Title: N-lysine methyltransferase (At1g35780) in Arabidopsis thaliana

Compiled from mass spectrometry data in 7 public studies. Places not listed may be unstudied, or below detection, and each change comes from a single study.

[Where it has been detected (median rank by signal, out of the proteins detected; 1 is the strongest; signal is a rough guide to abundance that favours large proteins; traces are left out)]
- cultured cells; no. 2000 of 4700 (2 studies, 1500 to 2500)
- whole plant; no. 4000 of 8500 (2 studies, 3800 to 4100)
- seedling; no. 3400 of 5800 (3 studies, 2200 to 3500)

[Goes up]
- Arabidopsis thaliana Col-0 plants; nitrogen starvation vs control with nitrogen: 1.6x (n=4)

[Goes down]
- Arabidopsis thaliana plants; carbon starvation vs control with carbon, in atg5 knockout: 8.2x (n=4)
- Arabidopsis thaliana plants; carbon starvation vs control with carbon, in atg8 nine-gene mutant: 160x (n=4)